**NP_999540.1, four and a half LIM domains protein 1 in Sus scrofa**

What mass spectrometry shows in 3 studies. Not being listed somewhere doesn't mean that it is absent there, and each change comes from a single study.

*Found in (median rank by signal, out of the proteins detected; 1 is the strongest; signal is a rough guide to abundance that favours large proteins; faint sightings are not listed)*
- skeletal muscle [#46 of 1800 (2 studies, 41 to 50)]
- skeletal muscle (thigh) [#48 of 1700 (1 study)]
- skeletal muscle (upper arm) [#47 of 1600 (1 study)]
- triceps brachii muscle [#45 of 950 (1 study)]
- biceps femoris muscle [#61 of 910 (1 study)]
- muscle satellite cells [#1400 of 2700 (1 study)]

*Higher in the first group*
- satellite cells isolated from skeletal muscle of 3-day-old pigs and expanded in culture; differentiated vs proliferating, DMD: 2.2x (n=4)
- skeletal muscle of domestic pigs; DMD exon 52 deletion vs wild type, 4 months old: 1.8x (n=4)